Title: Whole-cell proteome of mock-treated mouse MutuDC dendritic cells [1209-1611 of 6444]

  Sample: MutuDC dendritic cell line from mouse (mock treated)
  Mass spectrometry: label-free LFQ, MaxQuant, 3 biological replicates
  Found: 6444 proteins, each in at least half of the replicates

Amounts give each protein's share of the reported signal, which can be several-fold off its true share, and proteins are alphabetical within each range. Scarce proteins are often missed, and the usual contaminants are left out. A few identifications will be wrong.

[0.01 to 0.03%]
  Acaa2, 3-ketoacyl-CoA thiolase, mitochondrial
  Acad9, Complex I assembly factor ACAD9, mitochondrial
  Acadvl, Very long-chain specific acyl-CoA dehydrogenase, mitochondrial
  Acat2, Acetyl-CoA acetyltransferase, cytosolic
  Acbd3, Golgi resident protein GCP60
  Aco1, Cytoplasmic aconitate hydratase
  Acp1, Low molecular weight phosphotyrosine protein phosphatase
  Actr1b, Beta-centractin
  Adar, Double-stranded RNA-specific adenosine deaminase
  Adnp, Activity-dependent neuroprotector homeobox protein
  Afdn, Afadin
  Agps, Alkyldihydroxyacetonephosphate synthase, peroxisomal
  Ahcyl1, S-adenosylhomocysteine hydrolase-like protein 1
  Akap8, A-kinase anchor protein 8
  Aldh16a1, Aldehyde dehydrogenase family 16 member A1
  Ankle2, Ankyrin repeat and LEM domain-containing protein 2
  Ankrd17, Ankyrin repeat domain-containing protein 17
  Ankrd44, Serine/threonine-protein phosphatase 6 regulatory ankyrin repeat subunit B
  Anxa11, Annexin A11
  Ap2m1, AP-2 complex subunit mu
  Apip, Methylthioribulose-1-phosphate dehydratase
  Aqr, RNA helicase aquarius
  Arf6, ADP-ribosylation factor 6
  Arhgap30, Rho GTPase-activating protein 30
  Arhgap45, Rho GTPase-activating protein 45
  Arhgef6, Rho guanine nucleotide exchange factor 6
  Arid1a, AT-rich interactive domain-containing protein 1A
  Arl6ip1, ADP-ribosylation factor-like protein 6-interacting protein 1
  Arpp19, cAMP-regulated phosphoprotein 19
  Arrb2, Beta-arrestin-2
  Asns, Asparagine synthetase [glutamine-hydrolyzing]
  Atp2b1, Plasma membrane calcium-transporting ATPase 1
  Atp6v1h, V-type proton ATPase subunit H
  Atrx, Transcriptional regulator ATRX
  Atxn10, Ataxin-10
  B2m, Beta-2-microglobulin
  Baiap2, BAR/IMD domain-containing adapter protein 2
  Bcap31, B-cell receptor-associated protein 31
  Bcas2, Pre-mRNA-splicing factor SPF27
  Blmh, Bleomycin hydrolase
  Brd4, Bromodomain-containing protein 4
  Brix1, Ribosome biogenesis protein BRX1 homolog
  Brox, BRO1 domain-containing protein BROX
  Btk, Tyrosine-protein kinase BTK
  Bzw2, eIF5-mimic protein 1
  Cab39, Calcium-binding protein 39
  Card11, Caspase recruitment domain-containing protein 11
  Casp3, Caspase-3
  Casp8, Caspase-8
  Cd36, Platelet glycoprotein 4
  Cd44, CD44 antigen
  Cdc42bpb, Serine/threonine-protein kinase MRCK beta
  Cdk11b, Cyclin-dependent kinase 11B
  Cdk2, Cyclin-dependent kinase 2
  Cdkn2aip, CDKN2A-interacting protein
  Cep170, Centrosomal protein of 170 kDa
  Cherp, Calcium homeostasis endoplasmic reticulum protein
  Clasp1, CLIP-associating protein 1
  Clca3a1, Calcium-activated chloride channel regulator 3A-1
  Clta, Clathrin light chain A
  Cnpy3, Protein canopy homolog 3
  Comt, Catechol O-methyltransferase
  Copg2, Coatomer subunit gamma-2
  Copz1, Coatomer subunit zeta-1
  Cox17, Cytochrome c oxidase copper chaperone
  Cpsf1, Cleavage and polyadenylation specificity factor subunit 1
  Cpsf2, Cleavage and polyadenylation specificity factor subunit 2
  Csnk2a2, Casein kinase II subunit alpha'
  Ctps1, CTP synthase 1
  Cul4b, Cullin-4B
  Cyc1, Cytochrome c1, heme protein, mitochondrial
  Dcps, m7GpppX diphosphatase
  Ddt, D-dopachrome decarboxylase
  Diaph1, Protein diaphanous homolog 1
  Dlat, Dihydrolipoyllysine-residue acetyltransferase component of pyruvate dehydrogenase complex, mitochondrial
  Dnm1l, Dynamin-1-like protein
  Drg1, Developmentally-regulated GTP-binding protein 1
  Ech1, Delta(3,5)-Delta(2,4)-dienoyl-CoA isomerase, mitochondrial
  Ecpas, Proteasome adapter and scaffold protein ECM29
  Eea1, Early endosome antigen 1
  Eif1ax, Eukaryotic translation initiation factor 1A, X-chromosomal
  Emc1, ER membrane protein complex subunit 1
  Emc8, ER membrane protein complex subunit 8
  Ero1b, ERO1-like protein beta
  Esyt2, Extended synaptotagmin-2
  Exosc10, Exosome complex component 10
  Faf2, FAS-associated factor 2
  Fis1, Mitochondrial fission 1 protein
  Fkbp5, Peptidyl-prolyl cis-trans isomerase FKBP5
  Fkbp8, Peptidyl-prolyl cis-trans isomerase FKBP8
  Fmnl1, Formin-like protein 1
  Frg1, Protein FRG1
  Ftsj3, pre-rRNA 2'-O-ribose RNA methyltransferase FTSJ3
  Gak, Cyclin-G-associated kinase
  Gatad2b, Transcriptional repressor p66-beta
  Gatm, Glycine amidinotransferase, mitochondrial
  Gcat, 2-amino-3-ketobutyrate coenzyme A ligase, mitochondrial
  Gfm1, Elongation factor G, mitochondrial
  Gfus, GDP-L-fucose synthase
  Git2, ARF GTPase-activating protein GIT2
  Gmds, GDP-mannose 4,6 dehydratase
  Gnai3, Guanine nucleotide-binding protein G(i) subunit alpha-3
  Gnb1, Guanine nucleotide-binding protein G(I)/G(S)/G(T) subunit beta-1
  Gng2, Guanine nucleotide-binding protein G(I)/G(S)/G(O) subunit gamma-2
  Gnl3, Guanine nucleotide-binding protein-like 3
  Golga3, Golgin subfamily A member 3
  Gphn, Gephyrin
  Grn, Progranulin
  Hsd17b10, 3-hydroxyacyl-CoA dehydrogenase type-2
  Idh1, Isocitrate dehydrogenase [NADP] cytoplasmic
  Ilf2, Interleukin enhancer-binding factor 2
  Ilk, Scaffold protein ILK
  Itch, E3 ubiquitin-protein ligase Itchy
  Itpa, Inosine triphosphate pyrophosphatase
  Ivns1abp, Influenza virus NS1A-binding protein homolog
  Kbtbd11, Kelch repeat and BTB domain-containing protein 11
  Kdm1a, Lysine-specific histone demethylase 1A
  Kif2a, Kinesin-like protein KIF2A
  Kif4, Chromosome-associated kinesin KIF4
  Klhdc4, Kelch domain-containing protein 4
  Kpna6, Importin subunit alpha-7
  Larp4b, La-related protein 4B
  Letm1, Mitochondrial proton/calcium exchanger protein
  Lman1, Protein ERGIC-53
  Lnpep, Leucyl-cystinyl aminopeptidase
  Lonp1, Lon protease homolog, mitochondrial
  Lpcat1, Lysophosphatidylcholine acyltransferase 1
  Lrrc25, Leucine-rich repeat-containing protein 25
  Lrrc40, Leucine-rich repeat-containing protein 40
  Lrrc47, Leucine-rich repeat-containing protein 47
  Luc7l3, Luc7-like protein 3
  Map2k1, Dual specificity mitogen-activated protein kinase kinase 1
  Metap2, Methionine aminopeptidase 2
  Mndal, Myeloid cell nuclear differentiation antigen-like protein
  Mogs, Mannosyl-oligosaccharide glucosidase
  Mri1, Methylthioribose-1-phosphate isomerase
  Mrpl12, Large ribosomal subunit protein bL12m
  Mrto4, mRNA turnover protein 4 homolog
  Mt1, Metallothionein-1
  Mta1, Metastasis-associated protein MTA1
  Myef2, Myelin expression factor 2
  Myh14, Myosin-14
  Myo18a, Unconventional myosin-XVIIIa
  Myo1f, Unconventional myosin-If
  Myo9b, Unconventional myosin-IXb
  Naa10, N-alpha-acetyltransferase 10
  Naa50, N-alpha-acetyltransferase 50
  Nae1, NEDD8-activating enzyme E1 regulatory subunit
  Napa, Alpha-soluble NSF attachment protein
  Nav1, Neuron navigator 1
  Ncbp1, Nuclear cap-binding protein subunit 1
  Ncf2, Neutrophil cytosol factor 2
  Ndrg1, Protein NDRG1
  Ndufab1, Acyl carrier protein, mitochondrial
  Ndufs6, NADH dehydrogenase [ubiquinone] iron-sulfur protein 6, mitochondrial
  Ndufv1, NADH dehydrogenase [ubiquinone] flavoprotein 1, mitochondrial
  Nipbl, Nipped-B-like protein
  Nmt1, Glycylpeptide N-tetradecanoyltransferase 1
  Nploc4, Nuclear protein localization protein 4 homolog
  Nrp1, Neuropilin-1
  Nsd2, Histone-lysine N-methyltransferase NSD2
  Nsdhl, Sterol-4-alpha-carboxylate 3-dehydrogenase, decarboxylating
  Nucb2, Nucleobindin-2
  Nucks1, Nuclear ubiquitous casein and cyclin-dependent kinase substrate 1
  Nudt21, Cleavage and polyadenylation specificity factor subunit 5
  Nudt5, ADP-sugar pyrophosphatase
  Nup107, Nuclear pore complex protein Nup107
  Nup133, Nuclear pore complex protein Nup133
  Nup160, Nuclear pore complex protein Nup160
  Nup62, Nuclear pore glycoprotein p62
  Nutf2, Nuclear transport factor 2
  Oasl1, 2'-5'-oligoadenylate synthase-like protein 1
  Pabpn1, Polyadenylate-binding protein 2
  Pak1ip1, p21-activated protein kinase-interacting protein 1
  Pbrm1, Protein polybromo-1
  Pcnp, PEST proteolytic signal-containing nuclear protein
  Pdcd5, Programmed cell death protein 5
  Pde1b, Dual specificity calcium/calmodulin-dependent 3',5'-cyclic nucleotide phosphodiesterase 1B
  Pea15, Astrocytic phosphoprotein PEA-15
  Pes1, Pescadillo homolog
  Pfdn2, Prefoldin subunit 2
  Pfdn5, Prefoldin subunit 5
  Phf5a, PHD finger-like domain-containing protein 5A
  Pi4k2a, Phosphatidylinositol 4-kinase type 2-alpha
  Pkn1, Serine/threonine-protein kinase N1
  Plekho2, Pleckstrin homology domain-containing family O member 2
  Plpbp, Pyridoxal phosphate homeostasis protein
  Pmm2, Phosphomannomutase 2
  Pmpca, Mitochondrial-processing peptidase subunit alpha
  Ppp1r12a, Protein phosphatase 1 regulatory subunit 12A
  Ppp1r7, Protein phosphatase 1 regulatory subunit 7
  Ppp4r2, Serine/threonine-protein phosphatase 4 regulatory subunit 2
  Ppp6r1, Serine/threonine-protein phosphatase 6 regulatory subunit 1
  Ppp6r3, Serine/threonine-protein phosphatase 6 regulatory subunit 3
  Ppt1, Palmitoyl-protein thioesterase 1
  Ppwd1, Peptidylprolyl isomerase domain and WD repeat-containing protein 1
  Prdx3, Thioredoxin-dependent peroxide reductase, mitochondrial
  Prkaca, cAMP-dependent protein kinase catalytic subunit alpha
  Prmt5, Protein arginine N-methyltransferase 5
  Prpf4, U4/U6 small nuclear ribonucleoprotein Prp4
  Prpf40a, Pre-mRNA-processing factor 40 homolog A
  Prpsap2, Phosphoribosyl pyrophosphate synthase-associated protein 2
  Ptpa, Serine/threonine-protein phosphatase 2A activator
  Ptpn11, Tyrosine-protein phosphatase non-receptor type 11
  Pum2, Pumilio homolog 2
  Pum3, Pumilio homolog 3
  Pura, Transcriptional activator protein Pur-alpha
  Pycr3, Pyrroline-5-carboxylate reductase 3
  Rab11fip1, Rab11 family-interacting protein 1
  Rab18, Ras-related protein Rab-18
  Rab1a, Ras-related protein Rab-1A
  Rab21, Ras-related protein Rab-21
  Rab43, Ras-related protein Rab-43
  Rab8a, Ras-related protein Rab-8A
  Rala, Ras-related protein Ral-A
  Rasa3, Ras GTPase-activating protein 3
  Rbm15, RNA-binding protein 15
  Rbm8a, RNA-binding protein 8A
  Rcn2, Reticulocalbin-2
  Rfc1, Replication factor C subunit 1
  Rfc2, Replication factor C subunit 2
  Rfc5, Replication factor C subunit 5
  Rgs14, Regulator of G-protein signaling 14
  Rps6ka3, Ribosomal protein S6 kinase alpha-3
  Rrp12, RRP12-like protein
  Rufy1, RUN and FYVE domain-containing protein 1
  Sacm1l, Phosphatidylinositol-3-phosphatase SAC1
  Scp2, Sterol carrier protein 2
  Scyl1, N-terminal kinase-like protein
  Sec61b, Protein transport protein Sec61 subunit beta
  Sec63, Translocation protein SEC63 homolog
  Sephs1, Selenide, water dikinase 1
  Serpinb8, Serpin B8
  Sf3a2, Splicing factor 3A subunit 2
  Sgta, Small glutamine-rich tetratricopeptide repeat-containing protein alpha
  Sh3glb1, Endophilin-B1
  Sh3pxd2b, SH3 and PX domain-containing protein 2B
  Skp1, S-phase kinase-associated protein 1
  Slc25a11, Mitochondrial 2-oxoglutarate/malate carrier protein
  Smarcd2, SWI/SNF-related matrix-associated actin-dependent regulator of chromatin subfamily D member 2
  Smarce1, SWI/SNF-related matrix-associated actin-dependent regulator of chromatin subfamily E member 1
  Snrpb2, U2 small nuclear ribonucleoprotein B''
  Snrpe, Small nuclear ribonucleoprotein E
  Sp110, Sp110 nuclear body protein
  Spag9, C-Jun-amino-terminal kinase-interacting protein 4
  Srp54, Signal recognition particle subunit SRP54
  Srprb, Signal recognition particle receptor subunit beta
  Srsf5, Serine/arginine-rich splicing factor 5
  Srsf9, Serine/arginine-rich splicing factor 9
  Stat3, Signal transducer and activator of transcription 3
  Stk4, Serine/threonine-protein kinase 4
  Stxbp2, Syntaxin-binding protein 2
  Suclg1, Succinate--CoA ligase [ADP/GDP-forming] subunit alpha, mitochondrial
  Sumo1, Small ubiquitin-related modifier 1
  Syk, Tyrosine-protein kinase SYK
  Tacc1, Transforming acidic coiled-coil-containing protein 1
  Tarbp2, RISC-loading complex subunit TARBP2
  Tecr, Very-long-chain enoyl-CoA reductase
  Tes, Testin
  Tial1, Nucleolysin TIAR
  Tm9sf2, Transmembrane 9 superfamily member 2
  Tm9sf3, Transmembrane 9 superfamily member 3
  Tmed2, Transmembrane emp24 domain-containing protein 2
  Tmed5, Transmembrane emp24 domain-containing protein 5
  Tmem214, Transmembrane protein 214
  Tmod3, Tropomodulin-3
  Tmx1, Thioredoxin-related transmembrane protein 1
  Tnpo3, Transportin-3
  Tradd, Tumor necrosis factor receptor type 1-associated DEATH domain protein
  Trir, Telomerase RNA component interacting RNase
  Trrap, Transformation/transcription domain-associated protein
  Tsnax, Translin-associated protein X
  Twf1, Twinfilin-1
  Txn2, Thioredoxin, mitochondrial
  Tyms, Thymidylate synthase
  Ubap2, Ubiquitin-associated protein 2
  Ube2c, Ubiquitin-conjugating enzyme E2 C
  Ubqln2, Ubiquilin-2
  Uck2, Uridine-cytidine kinase 2
  Ugt1a7, UDP-glucuronosyltransferase 1A7
  Umps, Uridine 5'-monophosphate synthase
  Uqcrb, Cytochrome b-c1 complex subunit 7
  Uqcrh, Cytochrome b-c1 complex subunit 6, mitochondrial
  Usp15, Ubiquitin carboxyl-terminal hydrolase 15
  Vamp3, Vesicle-associated membrane protein 3
  Vamp8, Vesicle-associated membrane protein 8
  Vav3, Guanine nucleotide exchange factor VAV3
  Vps36, Vacuolar protein-sorting-associated protein 36
  Vta1, Vacuolar protein sorting-associated protein VTA1 homolog
  Was, Actin nucleation-promoting factor WAS
  Wdr12, Ribosome biogenesis protein WDR12
  Wdr43, WD repeat-containing protein 43
  Wdr5, WD repeat-containing protein 5
  Xab2, Pre-mRNA-splicing factor SYF1
  Ythdf3, YTH domain-containing family protein 3
  Zmpste24, CAAX prenyl protease 1 homolog
  Znf638, Zinc finger protein 638

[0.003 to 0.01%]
  Acadm, Medium-chain specific acyl-CoA dehydrogenase, mitochondrial
  Acot2, Acyl-coenzyme A thioesterase 2, mitochondrial
  Actr1a, Alpha-centractin
  Aldoc, Fructose-bisphosphate aldolase C
  Arhgap25, Rho GTPase-activating protein 25
  Arl3, ADP-ribosylation factor-like protein 3
  Arrb1, Beta-arrestin-1
  Atp6v0d1, V-type proton ATPase subunit d 1
  Bag2, BAG family molecular chaperone regulator 2
  Bak1, Bcl-2 homologous antagonist/killer
  Bax, Apoptosis regulator BAX
  Blvra, Biliverdin reductase A
  Cbx1, Chromobox protein homolog 1
  Cdc73, Parafibromin
  Cdk13, Cyclin-dependent kinase 13
  Cenpv, Centromere protein V
  Cnpy2, Protein canopy homolog 2
  Cops5, COP9 signalosome complex subunit 5
  Cops6, COP9 signalosome complex subunit 6
  Cyp20a1, Cytochrome P450 20A1
  Cyp2s1, Cytochrome P450 2S1
  Dnajc3, DnaJ homolog subfamily C member 3
  Dync1li2, Cytoplasmic dynein 1 light intermediate chain 2
  Dynlt1, Dynein light chain Tctex-type 1
  Eci1, Enoyl-CoA delta isomerase 1, mitochondrial
  Elp1, Elongator complex protein 1
  Eml3, Echinoderm microtubule-associated protein-like 3
  Ep300, Histone acetyltransferase p300
  Ero1a, ERO1-like protein alpha
  Gabarapl2, Gamma-aminobutyric acid receptor-associated protein-like 2
  Gtf2f2, General transcription factor IIF subunit 2
  H2-DMb1, Class II histocompatibility antigen, M beta 1 chain
  Hck, Tyrosine-protein kinase HCK
  Hectd1, E3 ubiquitin-protein ligase HECTD1
  Herc4, Probable E3 ubiquitin-protein ligase HERC4
  Hpf1, Histone PARylation factor 1
  Ifi35, Interferon-induced 35 kDa protein homolog
  Kifc1, Kinesin-like protein KIFC1
  Lamtor1, Ragulator complex protein LAMTOR1
  Lamtor5, Ragulator complex protein LAMTOR5
  Lgmn, Legumain
  Lmnb2, Lamin-B2
  Lsm8, U6 snRNA-associated Sm-like protein LSm8
  Mapk14, Mitogen-activated protein kinase 14
  Mapk3, Mitogen-activated protein kinase 3
  Mcmbp, Mini-chromosome maintenance complex-binding protein
  Mospd2, Motile sperm domain-containing protein 2
  Mtap, S-methyl-5'-thioadenosine phosphorylase
  Nat10, RNA cytidine acetyltransferase
  Ndufa10, NADH dehydrogenase [ubiquinone] 1 alpha subcomplex subunit 10, mitochondrial
  Oas3, 2'-5'-oligoadenylate synthase 3
  Oga, Protein O-GlcNAcase
  Oxsr1, Serine/threonine-protein kinase OSR1
  P10404, MLV-related proviral Env polyprotein
  Pals2, Protein PALS2
  Pdhb, Pyruvate dehydrogenase E1 component subunit beta, mitochondrial
  Pdlim7, PDZ and LIM domain protein 7
  Pepd, Xaa-Pro dipeptidase
  Pgp, Glycerol-3-phosphate phosphatase
  Plekha2, Pleckstrin homology domain-containing family A member 2
  Plod3, Multifunctional procollagen lysine hydroxylase and glycosyltransferase LH3
  Polr2c, DNA-directed RNA polymerase II subunit RPB3
  Ppp5c, Serine/threonine-protein phosphatase 5
  Preb, Guanine nucleotide-exchange factor SEC12
  Prkar2a, cAMP-dependent protein kinase type II-alpha regulatory subunit
  Prpf31, U4/U6 small nuclear ribonucleoprotein Prp31
  Psmd9, 26S proteasome non-ATPase regulatory subunit 9
  Rap1b, Ras-related protein Rap-1b
  Rbm17, Splicing factor 45
  Rexo2, Oligoribonuclease, mitochondrial
  Rfc4, Replication factor C subunit 4
  Rif1, Telomere-associated protein RIF1
  Rnf40, E3 ubiquitin-protein ligase BRE1B
  Rock2, Rho-associated protein kinase 2
  Rpap3, RNA polymerase II-associated protein 3
  Rprd1b, Regulation of nuclear pre-mRNA domain-containing protein 1B
  Rrs1, Ribosome biogenesis regulatory protein homolog
  Rsu1, Ras suppressor protein 1
  Sar1a, Small COPII coat GTPase SAR1A
  Scpep1, Retinoid-inducible serine carboxypeptidase
  Sec23a, Protein transport protein Sec23A
  Snrnp40, U5 small nuclear ribonucleoprotein 40 kDa protein
  Spcs2, Signal peptidase complex subunit 2
  Spcs3, Signal peptidase complex subunit 3
  Sptlc2, Serine palmitoyltransferase 2
  Srsf10, Serine/arginine-rich splicing factor 10
  Stap1, Signal-transducing adaptor protein 1
  Strn, Striatin
  Stx12, Syntaxin-12
  Synj1, Synaptojanin-1
  Taok3, Serine/threonine-protein kinase TAO3
  Tbl1x, F-box-like/WD repeat-containing protein TBL1X
  Tbl3, Transducin beta-like protein 3
  Tomm70, Mitochondrial import receptor subunit TOM70
  Tpx2, Targeting protein for Xklp2
  Txlna, Alpha-taxilin
  Ubxn1, UBX domain-containing protein 1
  Usp39, Ubiquitin carboxyl-terminal hydrolase 39
  Usp8, Ubiquitin carboxyl-terminal hydrolase 8
  Vapb, Vesicle-associated membrane protein-associated protein B
  Vrk2, Serine/threonine-protein kinase VRK2
  Wapl, Wings apart-like protein homolog
  Xpo7, Exportin-7
  Zc3h11a, Zinc finger CCCH domain-containing protein 11A
  Zfr, Zinc finger RNA-binding protein
  Znf771, Zinc finger protein 771